FTN_1317 – Uncharacterized protein in Francisella tularensis

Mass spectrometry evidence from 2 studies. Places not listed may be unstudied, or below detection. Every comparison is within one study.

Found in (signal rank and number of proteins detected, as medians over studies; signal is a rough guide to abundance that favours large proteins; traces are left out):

- cultured cells	no. 380 of 1300 (1 study)

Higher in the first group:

- membrane-enriched fraction of Francisella tularensis subsp. novicida U112 cultures; lpxD1 null mutant vs wild type, both at 18 °C: 21-fold (n=3)
- membrane-enriched fraction of Francisella tularensis subsp. novicida U112 cultures; lpxD1 null mutant vs wild type, both at 21 °C: 15-fold (n=3)
- membrane-enriched fraction of Francisella tularensis subsp. novicida U112 cultures; lpxD1 null mutant vs wild type, both at 25 °C: 11-fold (n=3)
- membrane-enriched fraction of Francisella tularensis subsp. novicida U112 cultures; lpxD1 null mutant vs wild type, both at 37 °C: 2.9-fold (n=3)